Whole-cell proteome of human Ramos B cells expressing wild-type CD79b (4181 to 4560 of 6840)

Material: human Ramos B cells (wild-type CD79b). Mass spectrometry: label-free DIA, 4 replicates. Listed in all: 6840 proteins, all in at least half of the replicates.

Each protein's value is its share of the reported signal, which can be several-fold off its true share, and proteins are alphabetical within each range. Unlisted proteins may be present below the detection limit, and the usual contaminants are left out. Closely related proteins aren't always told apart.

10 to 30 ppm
symbol,protein_name
A0A087WZ62,Mannosyltransferase
A0A1W2PQ13,Major facilitator superfamily domain containing 14A
ABCC4,ATP-binding cassette sub-family C member 4
ABHD17B,Alpha/beta hydrolase domain-containing protein 17B
ABHD6,Monoacylglycerol lipase ABHD6
ACBD5,Acyl-CoA-binding domain-containing protein 5
AGTRAP,Type-1 angiotensin II receptor-associated protein
AHCYL2,Adenosylhomocysteinase 3
ALG11,"GDP-Man:Man(3)GlcNAc(2)-PP-Dol alpha-1,2-mannosyltransferase"
ALKBH2,DNA oxidative demethylase ALKBH2
ANKRD27,Ankyrin repeat domain-containing protein 27
ANKRD40,Ankyrin repeat domain-containing protein 40
ANKRD52,Serine/threonine-protein phosphatase 6 regulatory ankyrin repeat subunit C
APOBEC3B,DNA dC->dU-editing enzyme APOBEC-3B
ARHGAP27,Rho GTPase-activating protein 27
ARL2,ADP-ribosylation factor-like protein 2
ATG16L1,Autophagy-related protein 16-1
ATP5MF-PTCD1,ATP5MF-PTCD1 readthrough
ATP8A1,Phospholipid-transporting ATPase IA
AVL9,Late secretory pathway protein AVL9 homolog
B3GNT2,"N-acetyllactosaminide beta-1,3-N-acetylglucosaminyltransferase 2"
BABAM2,BRISC and BRCA1-A complex member 2
BCR,Breakpoint cluster region protein
BECN1,Beclin-1
BMP2K,BMP-2-inducible protein kinase
BPGM,Bisphosphoglycerate mutase
BSDC1,BSD domain-containing protein 1
C11orf68,UPF0696 protein C11orf68
C15orf40,UPF0235 protein C15orf40
C17orf75,Protein Njmu-R1
C1orf52,UPF0690 protein C1orf52
C9orf85,Uncharacterized protein C9orf85
CACUL1,CDK2-associated and cullin domain-containing protein 1
CAMKMT,Calmodulin-lysine N-methyltransferase
CANT1,Soluble calcium-activated nucleotidase 1
CASP9,Caspase-9
CCDC134,Coiled-coil domain-containing protein 134
CCDC9,Coiled-coil domain-containing protein 9
CCNL1,Cyclin-L1
CCNT2,Cyclin-T2
CD81,CD81 antigen
CDAN1,Codanin-1
CDC16,Cell division cycle protein 16 homolog
CDC34,Ubiquitin-conjugating enzyme E2 R1
CDCA2,Cell division cycle-associated protein 2
CDK19,Cyclin-dependent kinase 19
CDK7,Cyclin-dependent kinase 7
CDKN2C,Cyclin-dependent kinase 4 inhibitor C
CEBPZ,CCAAT/enhancer-binding protein zeta
CFL2,Cofilin-2
CHCHD1,Small ribosomal subunit protein mS37
CHUK,Inhibitor of nuclear factor kappa-B kinase subunit alpha
CLASRP,CLK4-associating serine/arginine rich protein
CLK3,Dual specificity protein kinase CLK3
CLSTN1,Calsyntenin-1
CMC2,COX assembly mitochondrial protein 2 homolog
COA6,Cytochrome c oxidase assembly factor 6 homolog
COG1,Conserved oligomeric Golgi complex subunit 1
COG3,Conserved oligomeric Golgi complex subunit 3
COG6,Conserved oligomeric Golgi complex subunit 6
COMMD10,COMM domain-containing protein 10
COQ4,"Ubiquinone biosynthesis protein COQ4 homolog, mitochondrial"
COQ8A,"Atypical kinase COQ8A, mitochondrial"
COX15,Heme A synthase COX15
COX19,Cytochrome c oxidase assembly protein COX19
COX7A2,"Cytochrome c oxidase subunit 7A2, mitochondrial"
CRELD2,Protein disulfide isomerase CRELD2
CRTC2,CREB-regulated transcription coactivator 2
CSTF2,Cleavage stimulation factor subunit 2
CUEDC2,CUE domain-containing protein 2
CWC22,Pre-mRNA-splicing factor CWC22 homolog
CYP20A1,Cytochrome P450 20A1
CYSTM1,Cysteine-rich and transmembrane domain-containing protein 1
DAXX,Death domain-associated protein 6
DCP2,m7GpppN-mRNA hydrolase
DDX28,Probable ATP-dependent RNA helicase DDX28
DDX50,ATP-dependent RNA helicase DDX50
DENND4B,DENN domain-containing protein 4B
DENND6A,Protein DENND6A
DHTKD1,2-oxoadipate dehydrogenase complex component E1
DOCK11,Dedicator of cytokinesis protein 11
DOT1L,"Histone-lysine N-methyltransferase, H3 lysine-79 specific"
DPPA2,Developmental pluripotency-associated protein 2
DTNBP1,Dysbindin
DYNLRB1,Dynein light chain roadblock-type 1
DYRK1A,Dual specificity tyrosine-phosphorylation-regulated kinase 1A
EAF2,ELL-associated factor 2
EAPP,E2F-associated phosphoprotein
ECE1,Endothelin-converting enzyme 1
ELL,RNA polymerase II elongation factor ELL
EPG5,Ectopic P granules protein 5 homolog
EPN2,Epsin-2
ERAL1,"GTPase Era, mitochondrial"
ERGIC3,Endoplasmic reticulum-Golgi intermediate compartment protein 3
ERI1,3'-5' exoribonuclease 1
ERLEC1,Endoplasmic reticulum lectin 1
EXOSC7,Exosome complex component RRP42
EXOSC9,Exosome complex component RRP45
FAM118B,Protein FAM118B
FAM53B,Protein FAM53B
FAM76B,Protein FAM76B
FASTKD1,"FAST kinase domain-containing protein 1, mitochondrial"
FBH1,F-box DNA helicase 1
FBXO22,F-box only protein 22
FBXO42,F-box only protein 42
FDX2,"Ferredoxin-2, mitochondrial"
FHL3,Four and a half LIM domains protein 3
FIBP,Acidic fibroblast growth factor intracellular-binding protein
FNBP4,Formin-binding protein 4
FOXJ3,Forkhead box protein J3
GDPD1,Lysophospholipase D GDPD1
GEN1,Flap endonuclease GEN homolog 1
GGPS1,Geranylgeranyl pyrophosphate synthase
GIGYF1,GRB10-interacting GYF protein 1
GINS3,DNA replication complex GINS protein PSF3
GLRX2,"Glutaredoxin-2, mitochondrial"
GOLT1B,Vesicle transport protein GOT1B
GRK6,G protein-coupled receptor kinase 6
GTF2A1,Transcription initiation factor IIA subunit 1
GTF3C3,General transcription factor 3C polypeptide 3
GTPBP10,GTP-binding protein 10
H6PD,GDH/6PGL endoplasmic bifunctional protein
HAUS4,HAUS augmin-like complex subunit 4
HDAC3,Histone deacetylase 3
HECA,Headcase protein homolog
HECTD1,E3 ubiquitin-protein ligase HECTD1
HERC1,Probable E3 ubiquitin-protein ligase HERC1
HIBADH,"3-hydroxyisobutyrate dehydrogenase, mitochondrial"
HIGD1A,"HIG1 domain family member 1A, mitochondrial"
HINT2,Adenosine 5'-monophosphoramidase HINT2
HJURP,Holliday junction recognition protein
HLA-DMB,"HLA class II histocompatibility antigen, DM beta chain"
HLTF,Helicase-like transcription factor
HNRNPH2,Heterogeneous nuclear ribonucleoprotein H2
HPS4,BLOC-3 complex member HPS4
HTRA2,"Serine protease HTRA2, mitochondrial"
IBTK,Inhibitor of Bruton tyrosine kinase
ID1,DNA-binding protein inhibitor ID-1
IFRD2,Interferon-related developmental regulator 2
IKBKE,Inhibitor of nuclear factor kappa-B kinase subunit epsilon
IL21R,Interleukin-21 receptor
IPO13,Importin-13
IQCB1,IQ calmodulin-binding motif-containing protein 1
IRF2BPL,Probable E3 ubiquitin-protein ligase IRF2BPL
KBTBD8,Kelch repeat and BTB domain-containing protein 8
KCTD2,BTB/POZ domain-containing protein KCTD2
KDM4A,Lysine-specific demethylase 4A
KDM4B,Lysine-specific demethylase 4B
KIAA0930,Uncharacterized protein KIAA0930
KIF14,Kinesin-like protein KIF14
KIF21B,Kinesin-like protein KIF21B
KLHDC4,Kelch domain-containing protein 4
KYAT1,Kynurenine--oxoglutarate transaminase 1
LANCL2,LanC-like protein 2
LCMT1,Leucine carboxyl methyltransferase 1
LENG1,Leukocyte receptor cluster member 1
LIN54,Protein lin-54 homolog
LIN9,Protein lin-9 homolog
LNPK,Endoplasmic reticulum junction formation protein lunapark
LRRC14B,Leucine-rich repeat-containing protein 14B
LRRC41,Leucine-rich repeat-containing protein 41
LRRFIP2,Leucine-rich repeat flightless-interacting protein 2
LSM7,U6 snRNA-associated Sm-like protein LSm7
LSM8,U6 snRNA-associated Sm-like protein LSm8
MADD,MAP kinase-activating death domain protein
MANEA,"Glycoprotein endo-alpha-1,2-mannosidase"
MAP2K6,Dual specificity mitogen-activated protein kinase kinase 6
MAP3K3,Mitogen-activated protein kinase kinase kinase 3
MARS2,"Methionine--tRNA ligase, mitochondrial"
MAST3,Microtubule-associated serine/threonine-protein kinase 3
MAX,Protein max
MBLAC1,Metallo-beta-lactamase domain-containing protein 1
MCL1,Induced myeloid leukemia cell differentiation protein Mcl-1
MCUB,"Calcium uniporter regulatory subunit MCUb, mitochondrial"
METTL17,"Ribosome assembly protein METTL17, mitochondrial"
MEX3C,RNA-binding E3 ubiquitin-protein ligase MEX3C
MORF4L1,Mortality factor 4 like 1
MPC1,Mitochondrial pyruvate carrier 1
MPLKIP,M-phase-specific PLK1-interacting protein
MRPL33,Large ribosomal subunit protein bL33m
MTCH1,Mitochondrial carrier homolog 1
MTIF3,"Translation initiation factor IF-3, mitochondrial"
MTMR14,"Phosphatidylinositol-3,5-bisphosphate 3-phosphatase MTMR14"
MTRES1,Mitochondrial transcription rescue factor 1
MYEF2,Myelin expression factor 2
N4BP1,NEDD4-binding protein 1
NAT1,Arylamine N-acetyltransferase 1
NFATC2IP,NFATC2-interacting protein
NFKBIA,NF-kappa-B inhibitor alpha
NFRKB,Nuclear factor related to kappa-B-binding protein
NFYA,Nuclear transcription factor Y subunit alpha
NGDN,Neuroguidin
NIN,Ninein
NME7,Nucleoside diphosphate kinase homolog 7
NOP10,H/ACA ribonucleoprotein complex subunit 3
NR3C2,Mineralocorticoid receptor
NRAS,GTPase NRas
NSMCE4A,Non-structural maintenance of chromosomes element 4 homolog A
NTAN1,Protein N-terminal asparagine amidohydrolase
NUDT2,Bis(5'-nucleosyl)-tetraphosphatase [asymmetrical]
NUF2,Kinetochore protein Nuf2
NXF1,Nuclear RNA export factor 1
ORC5,Origin recognition complex subunit 5
PABIR1,PPP2R1A-PPP2R2A-interacting phosphatase regulator 1
PARG,Poly(ADP-ribose) glycohydrolase
PARP10,Protein mono-ADP-ribosyltransferase PARP10
PARP12,Protein mono-ADP-ribosyltransferase PARP12
PARP9,Protein mono-ADP-ribosyltransferase PARP9
PBRM1,Protein polybromo-1
PCNT,Pericentrin
PDCD11,Protein RRP5 homolog
PDCL3,Phosducin-like protein 3
PDE4DIP,Phosphodiesterase 4D interacting protein
PDPK1,3-phosphoinositide-dependent protein kinase 1
PDZD11,PDZ domain-containing protein 11
PET100,"Protein PET100 homolog, mitochondrial"
PEX12,Peroxisome assembly protein 12
PHF23,PHD finger protein 23
PHKB,Phosphorylase b kinase regulatory subunit beta
PINX1,PIN2/TERF1-interacting telomerase inhibitor 1
PIP5K1A,Phosphatidylinositol-4-phosphate 5-kinase type 1 alpha
PISD,"Phosphatidylserine decarboxylase proenzyme, mitochondrial"
PJA2,E3 ubiquitin-protein ligase Praja-2
PLEKHA5,Pleckstrin homology domain-containing family A member 5
PLEKHA8,Pleckstrin homology domain-containing family A member 8
PNISR,Arginine/serine-rich protein PNISR
POF1B,Protein POF1B
POGLUT1,Protein O-glucosyltransferase 1
POGZ,Pogo transposable element with ZNF domain
POLE,DNA polymerase epsilon catalytic subunit A
POLE4,DNA polymerase epsilon subunit 4
POLR3C,DNA-directed RNA polymerase III subunit RPC3
PPIL2,RING-type E3 ubiquitin-protein ligase PPIL2
PPP1R10,Serine/threonine-protein phosphatase 1 regulatory subunit 10
PPP3CC,Serine/threonine-protein phosphatase 2B catalytic subunit gamma isoform
PRC1,Protein regulator of cytokinesis 1
PRKAG1,5'-AMP-activated protein kinase subunit gamma-1
PRKD3,Serine/threonine-protein kinase D3
PTPN7,Tyrosine-protein phosphatase non-receptor type 7
PXK,PX domain-containing protein kinase-like protein
QRICH1,Transcriptional regulator QRICH1
R3HDM1,R3H domain-containing protein 1
RAB3IP,Rab-3A-interacting protein
RABGGTA,Geranylgeranyl transferase type-2 subunit alpha
RABL6,Rab-like protein 6
RAP1GAP2,RAP1 GTPase activating protein 2
RAP2B,Ras-related protein Rap-2b
RARS2,"Probable arginine--tRNA ligase, mitochondrial"
RBPJ,Recombining binding protein suppressor of hairless
RECQL5,ATP-dependent DNA helicase Q5
RELCH,RAB11-binding protein RELCH
RERE,Arginine-glutamic acid dipeptide repeats protein
RHOT1,Mitochondrial Rho GTPase 1
RINL,Ras and Rab interactor-like protein
RMND5A,E3 ubiquitin-protein transferase RMND5A
RNF13,E3 ubiquitin-protein ligase RNF13
RNF181,E3 ubiquitin-protein ligase RNF181
RNF31,E3 ubiquitin-protein ligase RNF31
RNPC3,RNA-binding region-containing protein 3
RPAP1,RNA polymerase II-associated protein 1
RPAP2,Putative RNA polymerase II subunit B1 CTD phosphatase RPAP2
RPE,Ribulose-phosphate 3-epimerase
RPP14,Ribonuclease P protein subunit p14
RPRD2,Regulation of nuclear pre-mRNA domain-containing protein 2
RPS6KB2,Ribosomal protein S6 kinase beta-2
RRM2B,Ribonucleoside-diphosphate reductase subunit M2 B
RRP1,Ribosomal RNA processing protein 1 homolog A
RRP7A,Ribosomal RNA-processing protein 7 homolog A
RRP8,Ribosomal RNA-processing protein 8
RUSF1,RUS family member 1
RWDD2B,RWD domain-containing protein 2B
S1PR4,Sphingosine 1-phosphate receptor 4
SAAL1,Protein SAAL1
SCFD2,Sec1 family domain-containing protein 2
SEC14L1,SEC14-like protein 1
SELENOO,"Protein adenylyltransferase SelO, mitochondrial"
SETD1A,Histone-lysine N-methyltransferase SETD1A
SFSWAP,"Splicing factor, suppressor of white-apricot homolog"
SHOC2,Leucine-rich repeat protein SHOC-2
SIPA1L1,Signal-induced proliferation-associated 1-like protein 1
SIRT1,NAD-dependent protein deacetylase sirtuin-1
SIT1,Signaling threshold-regulating transmembrane adapter 1
SLC20A1,Sodium-dependent phosphate transporter 1
SLC44A2,Choline transporter-like protein 2
SLC7A6OS,Probable RNA polymerase II nuclear localization protein SLC7A6OS
SLC9A7,Sodium/hydrogen exchanger 7
SMARCA2,"SWI/SNF related, matrix associated, actin dependent regulator of chromatin, subfamily a, member 2"
SMARCAL1,SWI/SNF-related matrix-associated actin-dependent regulator of chromatin subfamily A-like protein 1
SMG7,Nonsense-mediated mRNA decay factor SMG7
SNAPC1,snRNA-activating protein complex subunit 1
SNRNP27,U4/U6.U5 small nuclear ribonucleoprotein 27 kDa protein
SOAT1,Sterol O-acyltransferase 1
SOX5,Transcription factor SOX-5
SP100,Nuclear autoantigen Sp-100
SPAG1,Sperm-associated antigen 1
SPINDOC,Spindlin interactor and repressor of chromatin-binding protein
SPR,Sepiapterin reductase
SPRYD3,SPRY domain-containing protein 3
SPRYD7,SPRY domain-containing protein 7
SPTY2D1,Protein SPT2 homolog
SRGAP2,SLIT-ROBO Rho GTPase-activating protein 2
STK3,Serine/threonine-protein kinase 3
STX16,Syntaxin-16
SURF2,Surfeit locus protein 2
TAF13,Transcription initiation factor TFIID subunit 13
TAF7,Transcription initiation factor TFIID subunit 7
TANGO6,Transport and Golgi organization protein 6 homolog
TAOK2,Serine/threonine-protein kinase TAO2
TARBP1,tRNA (guanosine(18)-2'-O)-methyltransferase TARBP1
TARBP2,RISC-loading complex subunit TARBP2
TBC1D10C,Carabin
TBC1D17,TBC1 domain family member 17
TBC1D23,TBC1 domain family member 23
TBC1D9B,TBC1 domain family member 9B
TCEANC2,Transcription elongation factor A N-terminal and central domain-containing protein 2
TFB1M,"Dimethyladenosine transferase 1, mitochondrial"
TGFBR1,TGF-beta receptor type-1
TGS1,Trimethylguanosine synthase
THADA,tRNA (32-2'-O)-methyltransferase regulator THADA
THAP12,52 kDa repressor of the inhibitor of the protein kinase
THEM6,Protein THEM6
THTPA,Thiamine-triphosphatase
TIMM17A,Mitochondrial import inner membrane translocase subunit Tim17-A
TMCC1,Transmembrane and coiled-coil domains protein 1
TMED1,Transmembrane emp24 domain-containing protein 1
TMEM135,Transmembrane protein 135
TMEM186,Transmembrane protein 186
TMEM87A,Transmembrane protein 87A
TMEM9B,Transmembrane protein 9B
TMF1,TATA element modulatory factor
TMX2,Thioredoxin-related transmembrane protein 2
TNRC6B,Trinucleotide repeat-containing gene 6B protein
TOMM20,Mitochondrial import receptor subunit TOM20 homolog
TOP2B,DNA topoisomerase 2-beta
TOR3A,Torsin-3A
TP53BP1,TP53-binding protein 1
TP53I3,Quinone oxidoreductase PIG3
TRAF4,TNF receptor-associated factor 4
TRAF6,TNF receptor-associated factor 6
TRAPPC2/TRAPPC2B,Trafficking protein particle complex subunit 2
TRIT1,tRNA dimethylallyltransferase
TRMT11,tRNA (guanine(10)-N(2))-methyltransferase TRMT11
TSC22D2,TSC22 domain family protein 2
TSPAN14,Tetraspanin-14
TSPYL1,Testis-specific Y-encoded-like protein 1
TSTD1,Thiosulfate:glutathione sulfurtransferase
TTC13,Tetratricopeptide repeat protein 13
TTC5,Tetratricopeptide repeat protein 5
TUT4,Terminal uridylyltransferase 4
TXNL4A,Thioredoxin-like protein 4A
TYW1,S-adenosyl-L-methionine-dependent tRNA 4-demethylwyosine synthase TYW1
UAP1,UDP-N-acetylhexosamine pyrophosphorylase
UBE3C,Ubiquitin-protein ligase E3C
UGT8,2-hydroxyacylsphingosine 1-beta-galactosyltransferase
UIMC1,BRCA1-A complex subunit RAP80
UNC93B1,Protein unc-93 homolog B1
UNG,Uracil-DNA glycosylase
UNK,RING finger protein unkempt homolog
UQCRH,"Cytochrome b-c1 complex subunit 6, mitochondrial"
USP19,Ubiquitin specific peptidase 19
USP28,Ubiquitin carboxyl-terminal hydrolase 28
VEZT,Vezatin
VPS50,Syndetin
VPS53,Vacuolar protein sorting-associated protein 53 homolog
VPS8,Vacuolar protein sorting-associated protein 8 homolog
WDR26,WD repeat-containing protein 26
WDR62,WD repeat domain 62
WWP2,NEDD4-like E3 ubiquitin-protein ligase WWP2
XPO4,Exportin-4
YEATS2,YEATS domain-containing protein 2
YIPF2,Protein YIPF2
ZC3H7B,Zinc finger CCCH domain-containing protein 7B
ZCRB1,Zinc finger CCHC-type and RNA-binding motif-containing protein 1
ZFC3H1,Zinc finger C3H1 domain-containing protein
ZMYM2,Zinc finger MYM-type protein 2
ZMYM4,Zinc finger MYM-type protein 4
ZNF326,DBIRD complex subunit ZNF326
ZNF346,Zinc finger protein 346
ZNF579,Zinc finger protein 579
ZNF593,Zinc finger protein 593